Mus musculus Sema3a Semaphorin-3A

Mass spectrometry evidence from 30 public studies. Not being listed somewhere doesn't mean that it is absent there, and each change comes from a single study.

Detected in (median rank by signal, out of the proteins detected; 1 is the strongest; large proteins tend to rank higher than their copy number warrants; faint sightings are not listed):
  podocytes | #1800 of 7400 (1 study)
  CLU177 cells | #1400 of 4100 (1 study)
  lung fibroblasts | #1900 of 7100 (1 study)
  cerebrospinal fluid | #1100 of 1900 (3 studies, 630 to 1200)
  tenocytes | #2200 of 6200 (1 study)
  CT26 cells | #1300 of 2100 (1 study)
  mIMCD3 cells | #2300 of 5400 (1 study)
  lung | #3200 of 9100 (3 studies, 2400 to 5200)
  ML-1 cells | #2900 of 7000 (1 study)
  primary myoblasts | #3500 of 6000 (1 study)
  embryonic fibroblasts | #4200 of 7300 (4 studies, 3200 to 5300)
  NIH-3T3 cells | #4200 of 6800 (1 study)
  kidney tubules | #4600 of 6600 (1 study)
  posterior presomitic mesoderm | #5300 of 7800 (1 study)
  somites | #5400 of 7800 (1 study)
  cortical neurons | #5900 of 8600 (1 study)

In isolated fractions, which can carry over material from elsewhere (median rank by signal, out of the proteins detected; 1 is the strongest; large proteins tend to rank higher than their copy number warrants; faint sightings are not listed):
  9091 pancreatic cancer cells, culture medium | #130 of 2700 (1 study)
  pancreatic ductal adenocarcinoma cells, integrin adhesion complexes | #90 of 420 (1 study)
  brain endothelial cells, culture medium | #270 of 2000 (1 study)
  dermal microvascular endothelial cells, extracellular vesicles | #380 of 3300 (1 study)
  SCLC cells, extracellular vesicles | #350 of 2300 (1 study)

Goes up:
  Compound 27 Elovl1 inhibitor (7 days) vs vehicle, in membrane fraction of bone marrow cells from INR leukemic mice co-cultured with bone marrow endothelial cells: 1.8× (n=3)
  pexidartinib (PLX3397) microglia depletion vs untreated control, in cerebrospinal fluid of 3-month-old C57BL/6J mice: 3.9× (n=9)

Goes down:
  trametinib plus nintedanib (3 days) vs untreated, in secreted proteins in concentrated culture supernatant of mouse 9091 pancreatic cancer cells: 5.4× (n=3)
  trametinib plus nintedanib (7 days) vs untreated, in secreted proteins in concentrated culture supernatant of mouse 9091 pancreatic cancer cells: 11× (n=3)
  200 nM halofuginone (5 h) vs untreated, in eIF2α S/S cells, in mouse embryonic fibroblasts with wild-type eIF2α (S/S): 1.6× (n=2)
  200 nM halofuginone (5 h) vs untreated, in eIF2α A/A cells, in mouse embryonic fibroblasts with non-phosphorylatable eIF2α (S51A, A/A): 2.1× (n=2)
  32 °C vs 37 °C, both in 350 mOsm/l medium, in quiescent primary lung fibroblasts from mice, grown to confluence in culture: 2.5× (n=2)
  BB94 vs DMSO, in conditioned medium of cultured pancreatic cancer cells derived from KPCP mouse tumors: 2× (n=3)